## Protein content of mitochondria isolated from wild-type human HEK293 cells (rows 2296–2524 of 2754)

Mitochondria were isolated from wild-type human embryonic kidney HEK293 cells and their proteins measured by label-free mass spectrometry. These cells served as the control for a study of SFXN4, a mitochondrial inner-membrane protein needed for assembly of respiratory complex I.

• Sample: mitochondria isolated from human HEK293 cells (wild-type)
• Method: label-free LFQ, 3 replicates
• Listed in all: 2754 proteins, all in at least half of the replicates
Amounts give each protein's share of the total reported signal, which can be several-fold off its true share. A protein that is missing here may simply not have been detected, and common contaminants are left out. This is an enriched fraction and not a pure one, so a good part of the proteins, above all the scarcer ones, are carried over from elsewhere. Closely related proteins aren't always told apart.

Rank	Gene	Accession	Protein name	Amount (ppm)	Seen in	Annotated in
2296	VANGL1	Q8TAA9	Vang-like protein 1	16	3/3	cell membrane
2297	ORMDL1	Q9P0S3	ORM1-like protein 1	16	2/3	endoplasmic reticulum
2298	USP33	Q8TEY7	Ubiquitin carboxyl-terminal hydrolase 33	16	3/3	cytoplasm and perinuclear region
2299	FEM1B	Q9UK73	Protein fem-1 homolog B	16	3/3	cytoplasm and nucleus
2300	CMC4	P56277	Cx9C motif-containing protein 4	16	2/3	mitochondrion
2301	TMEM38B	Q9NVV0	Trimeric intracellular cation channel type B	16	2/3	endoplasmic reticulum
2302	POLR1C	O15160	DNA-directed RNA polymerases I and III subunit RPAC1	16	3/3	nucleus and nucleolus
2303	MPV17L2	Q567V2	Mpv17-like protein 2	16	2/3	membrane and mitochondrion
2304	SARNP	P82979	SAP domain-containing ribonucleoprotein	16	3/3	nucleus
2305	ARMCX2	Q7L311	Armadillo repeat-containing X-linked protein 2	16	2/3	mitochondrion
2306	SPAG9	O60271	C-Jun-amino-terminal kinase-interacting protein 4	16	3/3	cytoplasm and perinuclear region
2307	GALNT1	Q10472	Polypeptide N-acetylgalactosaminyltransferase 1	16	3/3	Golgi and secreted
2308	ACBD3	Q9H3P7	Golgi resident protein GCP60	16	3/3	Golgi and mitochondrion
2309	TCEA1	P23193	Transcription elongation factor A protein 1	16	3/3	nucleus
2310	AKR1B1	P15121	Aldo-keto reductase family 1 member B1	16	2/3	cytoplasm
2311	ADAM17	P78536	Disintegrin and metalloproteinase domain-containing protein 17	16	3/3	cell membrane
2312	BCCIP	Q9P287	BRCA2 and CDKN1A-interacting protein	16	2/3	nucleus and cytoplasm
2313	EFNA5	P52803	Ephrin-A5	15	2/3	cell membrane and membrane
2314	METTL9	Q9H1A3	Protein-L-histidine N-pros-methyltransferase	15	2/3	endoplasmic reticulum and mitochondrion
2315	PSMD8	P48556	26S proteasome non-ATPase regulatory subunit 8	15	2/3	
2316	EI24	O14681	Etoposide-induced protein 2.4 homolog	15	3/3	nucleus and cytoplasm
2317	SAE1	Q9UBE0	SUMO-activating enzyme subunit 1	15	3/3	nucleus
2318	NAT10	Q9H0A0	RNA cytidine acetyltransferase	15	3/3	nucleus and nucleolus
2319	STAM	Q92783	Signal transducing adapter molecule 1	15	2/3	cytoplasm and early endosome membrane
2320	UGT8	Q16880	2-hydroxyacylsphingosine 1-beta-galactosyltransferase	15	2/3	membrane and endoplasmic reticulum
2321	METTL17	Q9H7H0	Ribosome assembly protein METTL17, mitochondrial	15	3/3	mitochondrion
2322	SLC7A1	P30825	High affinity cationic amino acid transporter 1	15	2/3	cell membrane
2323	RPA2	P15927	Replication protein A 32 kDa subunit	15	2/3	nucleus and pml body
2324	NEDD8	Q15843	Ubiquitin-like protein NEDD8	15	3/3	nucleus
2325	IGFBP2	P18065	Insulin-like growth factor-binding protein 2	15	3/3	secreted
2326	HSD17B11	Q8NBQ5	Estradiol 17-beta-dehydrogenase 11	15	3/3	endoplasmic reticulum and lipid droplet
2327	HMOX1	P09601	Heme oxygenase 1	15	2/3	endoplasmic reticulum
2328	TUBGCP2	Q9BSJ2	Gamma-tubulin complex component 2	15	2/3	cytoplasm and cytoskeleton
2329	XXYLT1	Q8NBI6	Xyloside xylosyltransferase 1	15	2/3	endoplasmic reticulum
2330	ICMT	O60725	Protein-S-isoprenylcysteine O-methyltransferase	15	2/3	endoplasmic reticulum
2331	PAIP1	Q9H074	Polyadenylate-binding protein-interacting protein 1	15	3/3	cytoplasm
2332	SIRPA/SIRPB1	P78324	Tyrosine-protein phosphatase non-receptor type substrate 1	15	3/3	membrane
2333	RPUSD4	Q96CM3	Pseudouridylate synthase RPUSD4, mitochondrial	15	2/3	mitochondrion and nucleus
2334	TRMT1	Q9NXH9	tRNA (guanine(26)-N(2))-dimethyltransferase	15	3/3	mitochondrion and nucleus
2335	DCTPP1	Q9H773	dCTP pyrophosphatase 1	15	2/3	mitochondrion and nucleus
2336	PPIC	P45877	Peptidyl-prolyl cis-trans isomerase C	15	2/3	cytoplasm
2337	STX2	P32856	Syntaxin-2	15	3/3	membrane
2338	LSM12	Q3MHD2	Protein LSM12	15	2/3	cytoplasm
2339	GNL3	Q9BVP2	Guanine nucleotide-binding protein-like 3	15	3/3	nucleus and nucleolus
2340	HCFC1	P51610	Host cell factor 1	15	3/3	cytoplasm and nucleus
2341	GDE1	Q9NZC3	Glycerophosphodiester phosphodiesterase 1	15	2/3	cell membrane and cytoplasmic vesicle membrane
2342	NME6	O75414	Nucleoside diphosphate kinase 6	15	2/3	
2343	HSD17B8	Q92506	(3R)-3-hydroxyacyl-CoA dehydrogenase	15	2/3	mitochondrion
2344	STX6	O43752	Syntaxin-6	15	3/3	Golgi and recycling endosome membrane
2345	DIP2B	Q9P265	Disco-interacting protein 2 homolog B	15	3/3	cell projection and dendrite
2346	PDP1	Q9P0J1	[Pyruvate dehydrogenase [acetyl-transferring]]-phosphatase 1, mitochondrial	15	3/3	mitochondrion
2347	LAMTOR2	Q9Y2Q5	Ragulator complex protein LAMTOR2	15	2/3	late endosome membrane and lysosome
2348	SC5D	O75845	Lathosterol oxidase	15	2/3	endoplasmic reticulum
2349	MACO1	Q8N5G2	Macoilin	14	2/3	nucleus and cell projection
2350	UMPS	P11172	Uridine 5'-monophosphate synthase	14	2/3	
2351	PRKCD	Q05655	Protein kinase C delta type	14	3/3	cytoplasm and perinuclear region
2352	SARAF	Q96BY9	Store-operated calcium entry-associated regulatory factor	14	3/3	endoplasmic reticulum
2353	COL6A1	P12109	Collagen alpha-1(VI) chain	14	3/3	secreted and extracellular space
2354	GHDC	Q8N2G8	GH3 domain-containing protein	14	3/3	endoplasmic reticulum and nucleus
2355	KPNA4	O00629	Importin subunit alpha-3	14	3/3	cytoplasm and nucleus
2356	RTN1	Q16799	Reticulon-1	14	3/3	endoplasmic reticulum and Golgi
2357	ADAR	P55265	Double-stranded RNA-specific adenosine deaminase	14	2/3	cytoplasm and nucleus
2358	ERLEC1	Q96DZ1	Endoplasmic reticulum lectin 1	14	2/3	endoplasmic reticulum
2359	UBTF	P17480	Nucleolar transcription factor 1	14	2/3	nucleus and nucleolus
2360	TWF1	Q12792	Twinfilin-1	14	3/3	cytoplasm and cytoskeleton
2361	TMED3	Q9Y3Q3	Transmembrane emp24 domain-containing protein 3	14	2/3	endoplasmic reticulum and Golgi
2362	CFL2	Q9Y281	Cofilin-2	14	2/3	nucleus and cytoplasm
2363	MTHFS	P49914	5-formyltetrahydrofolate cyclo-ligase	14	2/3	cytoplasm
2364	COLEC12	Q5KU26	Collectin-12	14	3/3	membrane
2365	LRRC57	Q8N9N7	Leucine-rich repeat-containing protein 57	14	2/3	membrane
2366	UBE2S	Q16763	Ubiquitin-conjugating enzyme E2 S	14	2/3	
2367	PDZD11	Q5EBL8	PDZ domain-containing protein 11	14	2/3	secreted and cytoplasm
2368	RBM39	Q14498	RNA-binding protein 39	14	2/3	nucleus
2369	LLGL2	Q6P1M3	LLGL scribble cell polarity complex component 2	14	3/3	cytoplasm
2370	GOSR2	O14653	Golgi SNAP receptor complex member 2	14	2/3	Golgi and endoplasmic reticulum
2371	VMA12	Q8N511	Vacuolar ATPase assembly protein VMA12	14	2/3	cytoplasmic vesicle and copi-coated vesicle membrane
2372	SNRPE	P62304	Small nuclear ribonucleoprotein E	14	2/3	cytoplasm and cytosol
2373	POLD1	P28340	DNA polymerase delta catalytic subunit	14	3/3	nucleus
2374	AGPAT3	Q9NRZ7	1-acyl-sn-glycerol-3-phosphate acyltransferase gamma	14	3/3	endoplasmic reticulum and nucleus
2375	ZDHHC20	Q5W0Z9	Palmitoyltransferase ZDHHC20	14	3/3	Golgi and cell membrane
2376	SEH1L	Q96EE3	Nucleoporin SEH1	14	2/3	chromosome and centromere
2377	CBX3	Q13185	Chromobox protein homolog 3	14	2/3	nucleus
2378	MIGA1	Q8NAN2	Mitoguardin 1	14	2/3	mitochondrion
2379	ADCK2	Q7Z695	Uncharacterized aarF domain-containing protein kinase 2	14	2/3	mitochondrion and membrane
2380	EGFR	P00533	Epidermal growth factor receptor	14	2/3	cell membrane and endoplasmic reticulum
2381	SLC25A17	O43808	Peroxisomal membrane protein PMP34	14	2/3	cytoplasm and peroxisome
2382	PKN3	Q6P5Z2	Serine/threonine-protein kinase N3	14	3/3	nucleus and cytoplasm
2383	NUFIP2	Q7Z417	FMR1-interacting protein NUFIP2	14	2/3	nucleus and cytoplasm
2384	KPNA3	O00505	Importin subunit alpha-4	14	2/3	cytoplasm and nucleus
2385	SF3A3	Q12874	Splicing factor 3A subunit 3	14	2/3	nucleus
2386	SELENOO	Q9BVL4	Protein adenylyltransferase SelO, mitochondrial	14	3/3	mitochondrion
2387	DNPH1	O43598	5-hydroxymethyl-dUMP N-hydrolase	14	2/3	cytoplasm and nucleus
2388	MARVELD2	Q8N4S9	MARVEL domain-containing protein 2	13	3/3	cell membrane and cell junction
2389	PTPN9	P43378	Tyrosine-protein phosphatase non-receptor type 9	13	2/3	cytoplasm
2390	SKIC2	Q15477	Superkiller complex protein 2	13	2/3	nucleus and cytoplasm
2391	SMAP	O00193	Small acidic protein	13	3/3	
2392	CDCA3	Q99618	Cell division cycle-associated protein 3	13	2/3	cytoplasm and cytosol
2393	HMGN1	P05114	Non-histone chromosomal protein HMG-14	13	3/3	nucleus and cytoplasm
2394	NOTCH1	P46531	Neurogenic locus notch homolog protein 1	13	3/3	cell membrane and late endosome membrane
2395	PARD3	Q8TEW0	Partitioning defective 3 homolog	13	3/3	cytoplasm and endomembrane system
2396	PEG10	Q86TG7	Retrotransposon-derived protein PEG10	13	3/3	extracellular vesicle membrane and cytoplasm
2397	NOP58	Q9Y2X3	Nucleolar protein 58	13	2/3	nucleus and nucleolus
2398	SNRPD3	P62318	Small nuclear ribonucleoprotein Sm D3	13	2/3	cytoplasm and cytosol
2399	MRTO4	Q9UKD2	mRNA turnover protein 4 homolog	13	2/3	nucleus and nucleolus
2400	ABAT	P80404	4-aminobutyrate aminotransferase, mitochondrial	13	2/3	mitochondrion
2401	MCM6	Q14566	DNA replication licensing factor MCM6	13	3/3	nucleus and chromosome
2402	GIGYF2	Q6Y7W6	GRB10-interacting GYF protein 2	13	2/3	
2403	FXR1	P51114	RNA-binding protein FXR1	13	3/3	cytoplasm and cytoplasmic ribonucleoprotein granule
2404	PFDN1	O60925	Prefoldin subunit 1	13	2/3	
2405	RNF5	Q99942	E3 ubiquitin-protein ligase RNF5	13	3/3	cell membrane and mitochondrion
2406	PARS2	Q7L3T8	Probable proline--tRNA ligase, mitochondrial	13	2/3	mitochondrion
2407	BZW2	Q9Y6E2	eIF5-mimic protein 1	13	2/3	cytoplasm
2408	EPHB4	P54760	Ephrin type-B receptor 4	13	2/3	cell membrane
2409	ABLIM1	O14639	Actin-binding LIM protein 1	13	3/3	cytoplasm and cytoskeleton
2410	MTFR2	Q6P444	Mitochondrial fission regulator 2	13	3/3	mitochondrion
2411	NAT14	Q8WUY8	Probable N-acetyltransferase 14	13	2/3	membrane
2412	COPS3	Q9UNS2	COP9 signalosome complex subunit 3	13	3/3	cytoplasm and nucleus
2413	ATG9A	Q7Z3C6	Autophagy-related protein 9A	13	2/3	preautophagosomal structure membrane and cytoplasmic vesicle
2414	CSNK2A2	P19784	Casein kinase II subunit alpha'	13	2/3	nucleus and cytoplasm
2415	FARS2	O95363	Phenylalanine--tRNA ligase, mitochondrial	13	2/3	mitochondrion
2416	PSMD13	Q9UNM6	26S proteasome non-ATPase regulatory subunit 13	13	2/3	
2417	UBA2	Q9UBT2	SUMO-activating enzyme subunit 2	13	2/3	cytoplasm and nucleus
2418	GULP1	Q9UBP9	PTB domain-containing engulfment adapter protein 1	13	3/3	cytoplasm
2419	IPO4	Q8TEX9	Importin-4	13	3/3	cytoplasm and nucleus
2420	OFD1	O75665	Centriole and centriolar satellite protein OFD1	13	3/3	cytoplasm and cytoskeleton
2421	COASY	Q13057	Bifunctional coenzyme A synthase	13	3/3	cytoplasm and mitochondrion
2422	ALG9	Q9H6U8	Alpha-1,2-mannosyltransferase ALG9	13	3/3	endoplasmic reticulum
2423	STK24	Q9Y6E0	Serine/threonine-protein kinase 24	12	3/3	cytoplasm and nucleus
2424	TRA2B	P62995	Transformer-2 protein homolog beta	12	2/3	nucleus
2425	FAM171A1	Q5VUB5	Protein FAM171A1	12	3/3	cell membrane
2426	SLC26A2	P50443	Sulfate transporter	12	3/3	cell membrane and apical cell membrane
2427	NUDT1	P36639	Oxidized purine nucleoside triphosphate hydrolase	12	3/3	cytoplasm and cytosol
2428	CALCOCO2	Q13137	Calcium-binding and coiled-coil domain-containing protein 2	12	2/3	cytoplasm and perinuclear region
2429	PIGU	Q9H490	GPI-anchor transamidase component PIGU	12	2/3	endoplasmic reticulum
2430	CCNB1	P14635	G2/mitotic-specific cyclin-B1	12	2/3	cytoplasm and nucleus
2431	PFDN5	Q99471	Prefoldin subunit 5	12	2/3	nucleus and cytoplasm
2432	GLIPR2	Q9H4G4	Golgi-associated plant pathogenesis-related protein 1	12	2/3	Golgi
2433	SLC30A6	Q6NXT4	Zinc transporter 6	12	2/3	Golgi
2434	ENDOD1	O94919	Endonuclease domain-containing 1 protein	12	2/3	secreted
2435	PIK3R3	Q92569	Phosphatidylinositol 3-kinase regulatory subunit gamma	12	3/3	
2436	PXMP2	Q9NR77	Peroxisomal membrane protein 2	12	2/3	peroxisome
2437	POMGNT2	Q8NAT1	Protein O-linked-mannose beta-1,4-N-acetylglucosaminyltransferase 2	12	2/3	endoplasmic reticulum
2438	PNN	Q9H307	Pinin	12	3/3	nucleus and cell junction
2439	PDCD6	O75340	Programmed cell death protein 6	12	2/3	endoplasmic reticulum and cytoplasmic vesicle
2440	TMEM131	Q92545	Transmembrane protein 131	12	3/3	membrane
2441	METAP1	P53582	Methionine aminopeptidase 1	12	3/3	cytoplasm
2442	ITGA1	P56199	Integrin alpha-1	12	2/3	membrane
2443	EPB41L5	Q9HCM4	Band 4.1-like protein 5	12	3/3	cytoplasm and cell junction
2444	CDC123	O75794	Translation initiation factor eIF2 assembly protein	12	3/3	cytoplasm
2445	SLC25A33	Q9BSK2	Solute carrier family 25 member 33	12	2/3	mitochondrion
2446	DIPK2A	Q8NDZ4	Divergent protein kinase domain 2A	12	2/3	cytoplasmic vesicle and copi-coated vesicle
2447	EIF2A	Q9BY44	Eukaryotic translation initiation factor 2A	12	3/3	
2448	LRCH1	Q9Y2L9	Leucine-rich repeat and calponin homology domain-containing protein 1	12	2/3	cytoplasm
2449	GLT8D1	Q68CQ7	Glycosyltransferase 8 domain-containing protein 1	12	2/3	membrane
2450	SRRM1	Q8IYB3	Serine/arginine repetitive matrix protein 1	12	3/3	nucleus
2451	FBXO17	Q96EF6	F-box only protein 17	12	2/3	
2452	BCAM	P50895	Basal cell adhesion molecule	12	3/3	cell membrane
2453	LEMD3	Q9Y2U8	Inner nuclear membrane protein Man1	12	3/3	nucleus
2454	PROCR	Q9UNN8	Endothelial protein C receptor	12	2/3	membrane
2455	VEZT	Q9HBM0	Vezatin	12	2/3	cell membrane and cell projection
2456	SPECC1	Q5M775	Cytospin-B	12	3/3	nucleus and membrane
2457	GTF3C1	Q12789	General transcription factor 3C polypeptide 1	12	3/3	nucleus
2458	COPS4	Q9BT78	COP9 signalosome complex subunit 4	12	2/3	cytoplasm and nucleus
2459	SLC39A7	Q92504	Zinc transporter SLC39A7	12	2/3	endoplasmic reticulum and Golgi
2460	TRIP6	Q15654	Thyroid receptor-interacting protein 6	11	3/3	cytoplasm and cytoskeleton
2461	CHD4	Q14839	Chromodomain-helicase-DNA-binding protein 4	11	3/3	nucleus and cytoplasm
2462	ATRN	O75882	Attractin	11	2/3	cell membrane and secreted
2463	MAN1B1	Q9UKM7	Endoplasmic reticulum mannosyl-oligosaccharide 1,2-alpha-mannosidase	11	2/3	endoplasmic reticulum
2464	ADAMTS1	Q9UHI8	A disintegrin and metalloproteinase with thrombospondin motifs 1	11	3/3	secreted and extracellular space
2465	UBXN8	O00124	UBX domain-containing protein 8	11	2/3	endoplasmic reticulum
2466	CAMLG	P49069	Guided entry of tail-anchored proteins factor CAMLG	11	2/3	endoplasmic reticulum
2467	SVIL	O95425	Supervillin	11	3/3	cell membrane and cytoplasm
2468	GOLGA4	Q13439	Golgin subfamily A member 4	11	2/3	cytoplasm and Golgi
2469	CAB39	Q9Y376	Calcium-binding protein 39	11	2/3	cytoplasm
2470	WFS1	O76024	Wolframin	11	2/3	endoplasmic reticulum and cytoplasmic vesicle
2471	ZNRD2	O60232	Protein ZNRD2	11	3/3	cytoplasm
2472	SUN1	O94901	SUN domain-containing protein 1	11	3/3	nucleus
2473	TRIM27	P14373	Zinc finger protein RFP	11	3/3	nucleus and cytoplasm
2474	ROR2	Q01974	Tyrosine-protein kinase transmembrane receptor ROR2	11	2/3	cell membrane
2475	NUDT8	Q8WV74	Mitochondrial coenzyme A diphosphatase NUDT8	11	3/3	mitochondrion
2476	IGSF8	Q969P0	Immunoglobulin superfamily member 8	11	2/3	cell membrane
2477	REXO2	Q9Y3B8	Oligoribonuclease, mitochondrial	11	2/3	mitochondrion and cytoplasm
2478	PDP2	Q9P2J9	[Pyruvate dehydrogenase [acetyl-transferring]]-phosphatase 2, mitochondrial	11	3/3	mitochondrion
2479	EGLN1	Q9GZT9	Egl nine homolog 1	11	2/3	cytoplasm and nucleus
2480	SNRPD2	P62316	Small nuclear ribonucleoprotein Sm D2	11	3/3	cytoplasm and cytosol
2481	NEO1	Q92859	Neogenin	11	2/3	cell membrane
2482	HNRNPUL2	Q1KMD3	Heterogeneous nuclear ribonucleoprotein U-like protein 2	11	3/3	nucleus
2483	SLC20A2	Q08357	Sodium-dependent phosphate transporter 2	11	3/3	cell membrane and apical cell membrane
2484	EXTL3	O43909	Exostosin-like 3	11	2/3	endoplasmic reticulum and Golgi
2485	ROBO1	Q9Y6N7	Roundabout homolog 1	11	3/3	cell membrane and cell projection
2486	HS6ST2	Q96MM7	Heparan-sulfate 6-O-sulfotransferase 2	11	2/3	membrane
2487	SEC16A	O15027	Protein transport protein Sec16A	11	3/3	endoplasmic reticulum and Golgi
2488	RUSF1	Q96GQ5	RUS family member 1	11	2/3	membrane
2489	LMTK2	Q8IWU2	Serine/threonine-protein kinase LMTK2	11	3/3	membrane
2490	RSAD1	Q9HA92	Radical S-adenosyl methionine domain-containing protein 1, mitochondrial	11	2/3	mitochondrion
2491	DAB2	P98082	Disabled homolog 2	11	2/3	cytoplasm and cytoplasmic vesicle
2492	VAMP4	O75379	Vesicle-associated membrane protein 4	11	3/3	Golgi
2493	BRK1	Q8WUW1	Protein BRICK1	11	2/3	cytoplasm and cytoskeleton
2494	RDH10	Q8IZV5	Retinol dehydrogenase 10	11	2/3	microsome membrane and endoplasmic reticulum
2495	MMP24OS	A0A0U1RRL7	Protein MMP24OS	11	3/3	
2496	DTD1	Q8TEA8	D-aminoacyl-tRNA deacylase 1	11	2/3	nucleus and cytoplasm
2497	TAP2	Q03519	Antigen peptide transporter 2	11	2/3	endoplasmic reticulum
2498	LSM3	P62310	U6 snRNA-associated Sm-like protein LSm3	11	2/3	nucleus
2499	AHCYL1/AHCYL2	O43865	S-adenosylhomocysteine hydrolase-like protein 1	11	2/3	endoplasmic reticulum and cytoplasm
2500	UBE2T	Q9NPD8	Ubiquitin-conjugating enzyme E2 T	11	2/3	nucleus
2501	PEX16	Q9Y5Y5	Peroxisomal membrane protein PEX16	10	3/3	peroxisome
2502	GPS1	Q13098	COP9 signalosome complex subunit 1	10	2/3	cytoplasm and nucleus
2503	NAA15	Q9BXJ9	N-alpha-acetyltransferase 15, NatA auxiliary subunit	10	2/3	cytoplasm and nucleus
2504	PNPLA6	Q8IY17	Patatin-like phospholipase domain-containing protein 6	10	2/3	endoplasmic reticulum
2505	PAFAH1B3	Q15102	Platelet-activating factor acetylhydrolase IB subunit alpha1	10	3/3	cytoplasm
2506	PDS5A	Q29RF7	Sister chromatid cohesion protein PDS5 homolog A	10	3/3	nucleus
2507	SAPCD2	Q86UD0	Suppressor APC domain-containing protein 2	10	3/3	cytoplasm and nucleus
2508	MCM5	P33992	DNA replication licensing factor MCM5	10	2/3	nucleus and chromosome
2509	CST3	P01034	Cystatin-C	10	2/3	secreted
2510	TOR1B	O14657	Torsin-1B	10	2/3	endoplasmic reticulum and nucleus
2511	EPHB2	P29323	Ephrin type-B receptor 2	10	3/3	cell membrane and cell projection
2512	BCLAF1	Q9NYF8	Bcl-2-associated transcription factor 1	10	3/3	cytoplasm and nucleus
2513	METTL8	Q9H825	tRNA N(3)-cytidine methyltransferase METTL8, mitochondrial	10	2/3	mitochondrion
2514	FAR2	Q96K12	Fatty acyl-CoA reductase 2	10	2/3	peroxisome
2515	DYNLL2	Q96FJ2	Dynein light chain 2, cytoplasmic	10	2/3	cytoplasm and cytoskeleton
2516	SUPT5H	O00267	Transcription elongation factor SPT5	10	3/3	nucleus
2517	TP53BP2	Q13625	Apoptosis-stimulating of p53 protein 2	10	2/3	cytoplasm and perinuclear region
2518	TAPBP	O15533	Tapasin	10	2/3	endoplasmic reticulum
2519	ERBB2	P04626	Receptor tyrosine-protein kinase erbB-2	10	3/3	cell membrane and cell projection
2520	SLC5A3	P53794	Sodium/myo-inositol cotransporter	10	2/3	apical cell membrane and basolateral cell membrane
2521	GLE1	Q53GS7	mRNA export factor GLE1	10	3/3	nucleus and cytoplasm
2522	DOCK11	Q5JSL3	Dedicator of cytokinesis protein 11	10	3/3	
2523	STX17	P56962	Syntaxin-17	10	2/3	endoplasmic reticulum and smooth endoplasmic reticulum membrane
2524	SDK2	Q58EX2	Protein sidekick-2	10	2/3	cell membrane and synapse